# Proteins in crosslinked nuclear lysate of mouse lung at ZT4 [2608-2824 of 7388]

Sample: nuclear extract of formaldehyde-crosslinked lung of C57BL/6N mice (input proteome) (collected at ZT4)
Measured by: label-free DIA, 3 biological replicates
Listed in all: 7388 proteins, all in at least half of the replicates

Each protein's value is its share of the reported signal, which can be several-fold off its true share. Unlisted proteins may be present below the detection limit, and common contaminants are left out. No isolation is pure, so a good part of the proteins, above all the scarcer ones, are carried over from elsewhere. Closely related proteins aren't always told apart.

| gene | protein name | amount (ppm) | found in | known location |
| --- | --- | --- | --- | --- |
| Lactb | Serine beta-lactamase-like protein LACTB, mitochondrial | 35 | 3/3 | mitochondrion |
| Itga2 | Integrin alpha-2 | 35 | 3/3 | membrane |
| Zdhhc5 | Palmitoyltransferase ZDHHC5 | 35 | 3/3 | cell membrane |
| Exoc5 | Exocyst complex component 5 | 35 | 3/3 | cytoplasm and midbody |
| Nisch | Nischarin | 35 | 3/3 | cell membrane and cytoplasm |
| Plcb3 | 1-phosphatidylinositol 4,5-bisphosphate phosphodiesterase beta-3 | 35 | 3/3 | cytoplasm and membrane |
| Adrb2 | Beta-2 adrenergic receptor | 35 | 3/3 | cell membrane and early endosome |
| Exoc1 | Exocyst complex component 1 | 35 | 3/3 | midbody and midbody ring |
| Mndal | Myeloid cell nuclear differentiation antigen-like protein | 35 | 3/3 | nucleus |
| Gripap1 | GRIP1-associated protein 1 | 35 | 3/3 | early endosome membrane and recycling endosome membrane |
| Scyl2 | SCY1-like protein 2 | 35 | 3/3 | cytoplasmic vesicle and clathrin-coated vesicle |
| Clcc1 | Chloride channel CLIC-like protein 1 | 35 | 3/3 | endoplasmic reticulum |
| Rpa2 | Replication protein A 32 kDa subunit | 35 | 3/3 | nucleus and pml body |
| Msrb3 | Methionine-R-sulfoxide reductase B3, mitochondrial | 35 | 3/3 | endoplasmic reticulum |
| Rsph9 | Radial spoke head protein 9 homolog | 35 | 3/3 | cytoplasm and cytoskeleton |
| Cnot2 | CCR4-NOT transcription complex subunit 2 | 35 | 3/3 | cytoplasm and nucleus |
| Akr1e2 | 1,5-anhydro-D-fructose reductase | 35 | 3/3 | cytoplasm |
| Prpf40a | Pre-mRNA-processing factor 40 homolog A | 35 | 3/3 | nucleus |
| Dtna | Dystrobrevin alpha | 35 | 3/3 | cytoplasm and synapse |
| Rbm17 | Splicing factor 45 | 35 | 3/3 | nucleus |
| Wdr91 | WD repeat-containing protein 91 | 35 | 3/3 | early endosome membrane and late endosome membrane |
| Ncald | Neurocalcin-delta | 35 | 3/3 |  |
| Fmnl1 | Formin-like protein 1 | 35 | 3/3 | cytoplasm and cell membrane |
| Mmab | Corrinoid adenosyltransferase MMAB | 35 | 3/3 | mitochondrion |
| Pml | Protein PML | 35 | 3/3 | nucleus and nucleoplasm |
| Inpp5j | Phosphatidylinositol 4,5-bisphosphate 5-phosphatase A | 35 | 2/3 | cytoplasm |
| Psma4 | Proteasome subunit alpha type-4 | 35 | 3/3 | cytoplasm and nucleus |
| Lzts3 | Leucine zipper putative tumor suppressor 3 | 35 | 3/3 | synapse and postsynaptic density |
| Pdzd2 | PDZ domain containing 2 | 35 | 3/3 |  |
| Lpl | Lipoprotein lipase | 35 | 3/3 | cell membrane and secreted |
| Snx27 | Sorting nexin-27 | 35 | 3/3 | early endosome membrane and cytoplasm |
| Abhd5 | 1-acylglycerol-3-phosphate O-acyltransferase ABHD5 | 35 | 3/3 | cytoplasm and lipid droplet |
| Smarcc1 | SWI/SNF complex subunit SMARCC1 | 35 | 3/3 | nucleus and cytoplasm |
| Alox12 | Polyunsaturated fatty acid lipoxygenase ALOX12 | 34 | 3/3 | cytoplasm and cytosol |
| Sdc2 | Syndecan-2 | 34 | 3/3 | membrane |
| Rgs10 | Regulator of G-protein signaling 10 | 34 | 3/3 | cytoplasm and cytosol |
| Trim34a | E3 ubiquitin-protein ligase TRIM34A | 34 | 3/3 | cytoplasm and mitochondrion |
| Nfia | Nuclear factor 1 A-type | 34 | 3/3 | nucleus |
| Cyp2d26 | Cytochrome P450 2D26 | 34 | 3/3 | endoplasmic reticulum and microsome membrane |
| Slc25a1 | Tricarboxylate transport protein, mitochondrial | 34 | 3/3 | mitochondrion |
| Gapvd1 | GTPase-activating protein and VPS9 domain-containing protein 1 | 34 | 3/3 | membrane and endosome |
| Afg3l2 | Mitochondrial inner membrane m-AAA protease component AFG3L2 | 34 | 3/3 | mitochondrion |
| Mcu | Calcium uniporter protein, mitochondrial | 34 | 3/3 | mitochondrion |
| Tbl1x | F-box-like/WD repeat-containing protein TBL1X | 34 | 3/3 | nucleus |
| Dennd3 | DENN domain-containing protein 3 | 34 | 3/3 | cytoplasm |
| Asap2 | Arf-GAP with SH3 domain, ANK repeat and PH domain-containing protein 2 | 34 | 3/3 | cytoplasm and Golgi |
| Usp39 | Ubiquitin carboxyl-terminal hydrolase 39 | 34 | 3/3 | nucleus |
| Shc1 | SHC-transforming protein 1 | 34 | 3/3 | cytoplasm and cell junction |
| Nomo1 | BOS complex subunit NOMO1 | 34 | 3/3 | endoplasmic reticulum |
| Anapc5 | Anaphase-promoting complex subunit 5 | 34 | 3/3 | nucleus and cytoplasm |
| Serpina6 | Corticosteroid-binding globulin | 34 | 3/3 | secreted |
| Ctsb | Cathepsin B | 34 | 3/3 | lysosome and melanosome |
| Zfpl1 | Zinc finger protein-like 1 | 34 | 3/3 | Golgi |
| Ptprm | Receptor-type tyrosine-protein phosphatase mu | 34 | 3/3 | cell membrane |
| Ei24 | Etoposide-induced protein 2.4 | 34 | 3/3 | nucleus and cytoplasm |
| Znf326 | DBIRD complex subunit ZNF326 | 34 | 3/3 | nucleus |
| Cdk11b | Cyclin-dependent kinase 11B | 34 | 3/3 |  |
| Ethe1 | Persulfide dioxygenase ETHE1, mitochondrial | 34 | 3/3 | cytoplasm and nucleus |
| Dnajc13 | Isoform of D4AFX7, DnaJ heat shock protein family (Hsp40) member C13 | 34 | 3/3 |  |
| Pcbd2 | Pterin-4-alpha-carbinolamine dehydratase 2 | 34 | 3/3 |  |
| Pcdhgc3 | Protocadherin gamma C3 | 34 | 3/3 |  |
| Abcf2 | ATP-binding cassette sub-family F member 2 | 34 | 3/3 |  |
| Copg2 | Coatomer subunit gamma-2 | 34 | 3/3 | cytoplasm and cytosol |
| Rnf213 | E3 ubiquitin-protein ligase RNF213 | 34 | 3/3 | cytoplasm and cytosol |
| Mesd | LRP chaperone MESD | 34 | 3/3 | endoplasmic reticulum |
| Akap7 | A-kinase anchor protein 7 isoform gamma | 34 | 3/3 | nucleus and cytoplasm |
| Pnkd | Probable thioesterase PNKD | 34 | 3/3 | cell membrane and mitochondrion |
| Baz1b | Tyrosine-protein kinase BAZ1B | 34 | 3/3 | nucleus |
| Rai1 | Retinoic acid-induced protein 1 | 34 | 3/3 | cytoplasm and nucleus |
| Hspa12a | Heat shock 70 kDa protein 12A | 34 | 3/3 | cytoplasm and nucleus |
| Vezf1 | Vascular endothelial zinc finger 1 | 34 | 3/3 |  |
| Tmx4 | Thioredoxin-related transmembrane protein 4 | 34 | 3/3 | nucleus and endoplasmic reticulum |
| Stom | Stomatin | 34 | 3/3 | cell membrane and cytoplasm |
| Psmb5 | Proteasome subunit beta type-5 | 34 | 3/3 | cytoplasm and nucleus |
| Arl3 | ADP-ribosylation factor-like protein 3 | 34 | 3/3 | Golgi and cytoplasm |
| Rdh11 | Retinol dehydrogenase 11 | 34 | 3/3 | endoplasmic reticulum |
| Itpr1 | Inositol 1,4,5-trisphosphate-gated calcium channel ITPR1 | 33 | 3/3 | endoplasmic reticulum and cytoplasmic vesicle |
| Dhx30 | ATP-dependent RNA helicase DHX30 | 33 | 3/3 | cytoplasm and mitochondrion |
| Osbpl5 | Oxysterol-binding protein-related protein 5 | 33 | 3/3 | endoplasmic reticulum |
| Rbm12 | RNA-binding protein 12 | 33 | 3/3 | nucleus |
| Vti1b | Vesicle transport through interaction with t-SNAREs homolog 1B | 33 | 3/3 | early endosome membrane and late endosome membrane |
| Lrrc20 | Leucine-rich repeat-containing protein 20 | 33 | 3/3 |  |
| Trmt5 | tRNA (guanine(37)-N(1))-methyltransferase | 33 | 3/3 | mitochondrion and nucleus |
| Srp68 | Signal recognition particle subunit SRP68 | 33 | 3/3 | cytoplasm and nucleus |
| Hspa2 | Heat shock-related 70 kDa protein 2 | 33 | 3/3 | cytoplasm and cytoskeleton |
| Stat6 | Signal transducer and transcription activator 6 | 33 | 3/3 | cytoplasm and nucleus |
| Yy1 | Transcriptional repressor protein YY1 | 33 | 3/3 | nucleus and cytoplasm |
| Relch | RAB11-binding protein RELCH | 33 | 3/3 | recycling endosome and Golgi |
| Phpt1 | 14 kDa phosphohistidine phosphatase | 33 | 3/3 | cytoplasm |
| Cul3 | Cullin-3 | 33 | 3/3 | nucleus and Golgi |
| Brox | BRO1 domain-containing protein BROX | 33 | 3/3 | nucleus |
| Mink1 | Misshapen-like kinase 1 | 33 | 3/3 | cytoplasm and postsynaptic density |
| Eogt | EGF domain-specific O-linked N-acetylglucosamine transferase | 33 | 3/3 | endoplasmic reticulum |
| Prrc2a | Protein PRRC2A | 33 | 3/3 | cytoplasm and nucleus |
| Aldh1b1 | Aldehyde dehydrogenase X, mitochondrial | 33 | 3/3 | mitochondrion |
| Atp8a1 | Phospholipid-transporting ATPase IA | 33 | 3/3 | cytoplasmic vesicle and secretory vesicle |
| Hbp1 | HMG box-containing protein 1 | 33 | 3/3 | nucleus |
| Gtf2i | General transcription factor II-I | 33 | 3/3 | cytoplasm and nucleus |
| Nxf1 | Nuclear RNA export factor 1 | 33 | 3/3 | nucleus and nucleoplasm |
| Dusp23 | Dual specificity protein phosphatase 23 | 33 | 3/3 | cytoplasm and cytosol |
| Pmpcb | Mitochondrial-processing peptidase subunit beta | 33 | 3/3 | mitochondrion |
| Pcif1 | mRNA (2'-O-methyladenosine-N(6)-)-methyltransferase | 33 | 3/3 | nucleus |
| Efr3a | Protein EFR3 homolog A | 33 | 3/3 | cell membrane and cytoplasm |
| Sgca | Alpha-sarcoglycan | 33 | 3/3 | cell membrane and sarcolemma |
| Mmaa | Methylmalonic aciduria type A homolog, mitochondrial | 33 | 3/3 | mitochondrion and cytoplasm |
| Tmsb4x/Tmsb10 | Thymosin beta-4 | 33 | 3/3 | cytoplasm and cytoskeleton |
| Ppp1r18 | Phostensin | 33 | 3/3 | cytoplasm and cytoskeleton |
| Hk2 | Hexokinase-2 | 33 | 3/3 | mitochondrion and cytoplasm |
| Lmcd1 | LIM and cysteine-rich domains protein 1 | 33 | 3/3 | cytoplasm and nucleus |
| Map7d1 | MAP7 domain-containing protein 1 | 33 | 3/3 | cytoplasm and cytoskeleton |
| Sptbn5 | Spectrin beta, non-erythrocytic 5 | 33 | 3/3 |  |
| Cdk4 | Cyclin-dependent kinase 4 | 33 | 3/3 | cytoplasm and nucleus |
| Nup153 | Nuclear pore complex protein Nup153 | 33 | 3/3 | nucleus and nuclear pore complex |
| Hck | Tyrosine-protein kinase HCK | 33 | 3/3 | cytoplasmic vesicle and secretory vesicle |
| Cryzl1 | Quinone oxidoreductase-like protein 1 | 33 | 3/3 | early endosome |
| Tbl1xr1 | F-box-like/WD repeat-containing protein TBL1XR1 | 33 | 3/3 | nucleus |
| Nrdc | Nardilysin | 33 | 3/3 | mitochondrion and cell projection |
| Mrc1 | Macrophage mannose receptor 1 | 33 | 3/3 | endosome membrane and cell membrane |
| Stk25 | Serine/threonine-protein kinase 25 | 32 | 3/3 | cytoplasm and Golgi |
| Gmppa | Mannose-1-phosphate guanylyltransferase regulatory subunit alpha | 32 | 3/3 | cytoplasm |
| Rps6ka3 | Ribosomal protein S6 kinase alpha-3 | 32 | 3/3 | nucleus and cytoplasm |
| Ppp1r21 | Protein phosphatase 1 regulatory subunit 21 | 32 | 3/3 | early endosome |
| Efemp2 | EGF-containing fibulin-like extracellular matrix protein 2 | 32 | 3/3 | secreted and extracellular space |
| Ehbp1l1 | EH domain-binding protein 1-like protein 1 | 32 | 3/3 | endosome and recycling endosome |
| Reck | Reversion-inducing cysteine-rich protein with Kazal motifs | 32 | 3/3 | cell membrane |
| Scrn3 | Secernin-3 | 32 | 3/3 |  |
| Ece1 | Endothelin-converting enzyme 1 | 32 | 3/3 | cell membrane |
| Akap13 | A-kinase anchor protein 13 | 32 | 3/3 | cytoplasm and cytosol |
| Irgm1 | Immunity-related GTPase family M protein 1 | 32 | 3/3 | Golgi and cell membrane |
| Pkn1 | Serine/threonine-protein kinase N1 | 32 | 3/3 | cytoplasm and nucleus |
| Smpd2 | Sphingomyelin phosphodiesterase 2 | 32 | 3/3 | cell membrane |
| Timm9 | Mitochondrial import inner membrane translocase subunit Tim9 | 32 | 3/3 | mitochondrion |
| Asrgl1 | Isoaspartyl peptidase/L-asparaginase | 32 | 3/3 | cytoplasm |
| Magt1 | Dolichyl-diphosphooligosaccharide--protein glycosyltransferase subunit MAGT1 | 32 | 3/3 | cell membrane and endoplasmic reticulum |
| Tmem205 | Transmembrane protein 205 | 32 | 3/3 | membrane |
| Tprg1l | Tumor protein p63-regulated gene 1-like protein | 32 | 3/3 | cytoplasmic vesicle and secretory vesicle |
| Tmed5 | Transmembrane emp24 domain-containing protein 5 | 32 | 3/3 | endoplasmic reticulum and Golgi |
| Cd74 | H-2 class II histocompatibility antigen gamma chain | 32 | 3/3 | late endosome and lysosome |
| Nr3c1 | Glucocorticoid receptor | 32 | 3/3 | cytoplasm and nucleus |
| Prcc | Papillary Renal Cell carcinoma (Translocation-associated) | 32 | 3/3 |  |
| Taldo1 | Transaldolase | 32 | 3/3 | nucleus and cytoplasm |
| Adamts17 | Isoform of E9Q4D1, A disintegrin-like and metallopeptidase (reprolysin type) with thrombospondin type 1 motif, 17 | 32 | 3/3 |  |
| Xab2 | Pre-mRNA-splicing factor SYF1 | 32 | 3/3 | nucleus |
| Myct1 | Myc target protein 1 | 32 | 3/3 | nucleus |
| Arl13b | ADP-ribosylation factor-like protein 13B | 32 | 3/3 | cell projection and cilium membrane |
| Aldh18a1 | Delta-1-pyrroline-5-carboxylate synthase | 32 | 3/3 | mitochondrion |
| Mab21l4 | Protein mab-21-like 4 | 32 | 3/3 |  |
| Tradd | Tumor necrosis factor receptor type 1-associated DEATH domain protein | 32 | 3/3 | nucleus and cytoplasm |
| Ralgapa2 | Ral GTPase-activating protein subunit alpha-2 | 32 | 3/3 | cytoplasm |
| Rheb | GTP-binding protein Rheb | 32 | 3/3 | endomembrane system and lysosome |
| Vps16 | Vacuolar protein sorting-associated protein 16 homolog | 32 | 3/3 | late endosome membrane and lysosome |
| Slc39a7 | Zinc transporter SLC39A7 | 32 | 3/3 | endoplasmic reticulum and Golgi |
| Tanc1 | Protein TANC1 | 32 | 3/3 | postsynaptic density |
| Palm3 | Paralemmin-3 | 32 | 2/3 | cytoplasm and cell membrane |
| Eif4e3 | Eukaryotic translation initiation factor 4E type 3 | 32 | 3/3 |  |
| Atp6v1h | V-type proton ATPase subunit H | 32 | 3/3 | cytoplasmic vesicle and clathrin-coated vesicle membrane |
| Srp72 | Signal recognition particle subunit SRP72 | 32 | 3/3 |  |
| Dcaf8 | DDB1- and CUL4-associated factor 8 | 32 | 3/3 | nucleus and cytoplasm |
| Exosc1 | Exosome complex component CSL4 | 32 | 3/3 | nucleus and nucleolus |
| Rraga | Ras-related GTP-binding protein A | 32 | 3/3 | cytoplasm and nucleus |
| Pcnp | PEST proteolytic signal-containing nuclear protein | 32 | 3/3 | nucleus |
| Armc1 | Armadillo repeat-containing protein 1 | 32 | 3/3 | cytoplasm and mitochondrion |
| Arfgef2 | Brefeldin A-inhibited guanine nucleotide-exchange protein 2 | 32 | 3/3 | cytoplasm and membrane |
| Epb41l3 | Band 4.1-like protein 3 | 32 | 3/3 | cytoplasm and cytoskeleton |
| Mrps34 | Small ribosomal subunit protein mS34 | 32 | 3/3 | mitochondrion |
| Nlrx1 | NLR family member X1 | 32 | 3/3 | mitochondrion |
| Ptprg | Receptor-type tyrosine-protein phosphatase gamma | 32 | 3/3 | membrane |
| Exosc5 | Exosome complex component RRP46 | 32 | 3/3 | nucleus and nucleolus |
| Qsox1 | Sulfhydryl oxidase 1 | 32 | 3/3 | Golgi and secreted |
| Tmem102 | Transmembrane protein 102 | 32 | 3/3 | cell membrane |
| Zbtb20 | Zinc finger and BTB domain-containing protein 20 | 32 | 3/3 | nucleus |
| Prkce | Protein kinase C epsilon type | 31 | 3/3 | cytoplasm and cytoskeleton |
| Vac14 | Protein VAC14 homolog | 31 | 3/3 | endosome membrane and microsome membrane |
| Il16 | Pro-interleukin-16 | 31 | 3/3 | secreted and cytoplasm |
| Ptpn1 | Tyrosine-protein phosphatase non-receptor type 1 | 31 | 3/3 | endoplasmic reticulum |
| Ogdhl | oxoglutarate dehydrogenase (succinyl-transferring) | 31 | 3/3 |  |
| Gstt2 | Glutathione S-transferase theta-2 | 31 | 3/3 | cytoplasm and cytosol |
| Seh1l | Nucleoporin SEH1 | 31 | 3/3 | chromosome and centromere |
| Dlg4 | Disks large homolog 4 | 31 | 3/3 | cell membrane and postsynaptic density |
| Rap2a | Ras-related protein Rap-2a | 31 | 3/3 | midbody and cell projection |
| Arhgef26 | Rho guanine nucleotide exchange factor (GEF) 26 | 31 | 3/3 |  |
| Adprh | ADP-ribosylhydrolase ARH1 | 31 | 3/3 |  |
| Tom1l1 | TOM1-like protein 1 | 31 | 3/3 | Golgi and endosome membrane |
| Prmt5 | Protein arginine N-methyltransferase 5 | 31 | 3/3 | cytoplasm and nucleus |
| Ifi30 | Gamma-interferon-inducible lysosomal thiol reductase | 31 | 3/3 | secreted and lysosome |
| Egfr | Epidermal growth factor receptor | 31 | 3/3 | cell membrane and endoplasmic reticulum |
| Luc7l3 | Luc7-like protein 3 | 31 | 3/3 | nucleus |
| Akt1s1 | Proline-rich AKT1 substrate 1 | 31 | 3/3 | cytoplasm and cytosol |
| Tbc1d10a | TBC1 domain family member 10A | 31 | 3/3 | cell projection and microvillus |
| Prr15l | Proline-rich protein 15-like protein | 31 | 3/3 |  |
| Plpp1 | Phospholipid phosphatase 1 | 31 | 3/3 | cell membrane and apical cell membrane |
| Pde3a | cGMP-inhibited 3',5'-cyclic phosphodiesterase 3A | 31 | 3/3 | membrane and cytoplasm |
| Exoc6b | Exocyst complex component 6B | 31 | 3/3 |  |
| Cdc16 | Cell division cycle protein 16 homolog | 31 | 3/3 |  |
| Tbcel | Tubulin-specific chaperone cofactor E-like protein | 31 | 3/3 | cytoplasm and cytoskeleton |
| Skic2 | Superkiller complex protein 2 | 31 | 3/3 | nucleus and cytoplasm |
| Cyp1a2 | Cytochrome P450 1A2 | 31 | 3/3 | endoplasmic reticulum and microsome membrane |
| Mcpt4 | Mast cell protease 4 | 31 | 3/3 |  |
| Pxdn | Peroxidasin homolog | 31 | 3/3 | secreted and extracellular space |
| Ncor1 | Nuclear receptor corepressor 1 | 31 | 3/3 | nucleus |
| Aco1 | Cytoplasmic aconitate hydratase | 31 | 3/3 | cytoplasm and cytosol |
| Cstf2 | Cleavage stimulation factor subunit 2 | 31 | 3/3 | nucleus |
| Fnta | Protein farnesyltransferase/geranylgeranyltransferase type-1 subunit alpha | 31 | 3/3 |  |
| Nt5c3b | 7-methylguanosine phosphate-specific 5'-nucleotidase | 31 | 3/3 | cytoplasm |
| Scly | Selenocysteine lyase | 31 | 3/3 | cytoplasm and cytosol |
| C6 | Complement component C6 | 31 | 3/3 | secreted and target cell membrane |
| Ggps1 | Geranylgeranyl pyrophosphate synthase | 31 | 3/3 | cytoplasm and perinuclear region |
| Tcof1 | Treacle protein | 31 | 3/3 | nucleus and nucleolus |
| Chchd6 | MICOS complex subunit Mic25 | 31 | 3/3 | mitochondrion |
| Mideas | Mitotic deacetylase associated SANT domain protein | 31 | 3/3 |  |
| Wdfy4 | WD repeat- and FYVE domain-containing protein 4 | 31 | 3/3 | early endosome and endoplasmic reticulum |
| Arhgap23 | Rho GTPase-activating protein 23 | 31 | 3/3 |  |
| Mbnl2 | Muscleblind-like protein 2 | 31 | 3/3 | nucleus and cytoplasm |
| Dnmt1 | DNA (cytosine-5)-methyltransferase 1 | 31 | 3/3 | nucleus and cytoplasm |
| Pard3b | Partitioning defective 3 homolog B | 31 | 3/3 | endomembrane system and cell junction |
| Unc13d | Protein unc-13 homolog D | 31 | 3/3 | cytoplasm and membrane |
| Epb41l4b | Band 4.1-like protein 4B | 31 | 3/3 | cytoplasm and cell junction |